# Yersinia pestis rpsP (Small ribosomal subunit protein bS16)

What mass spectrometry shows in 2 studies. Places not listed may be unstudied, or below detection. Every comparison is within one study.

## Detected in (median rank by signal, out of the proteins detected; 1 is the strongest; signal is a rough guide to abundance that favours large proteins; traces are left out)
cultured cells: no. 180 of 1600 (1 study)
flea proventriculus (Yersinia pestis with Xenopsylla cheopis): no. 310 of 1300 (1 study)

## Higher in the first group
Yersinia pestis KIM10+ grown in LB broth at 37 °C to mid-exponential phase | hdfR deletion vs wild type, grown at 37 °C | 1.8x (n=5)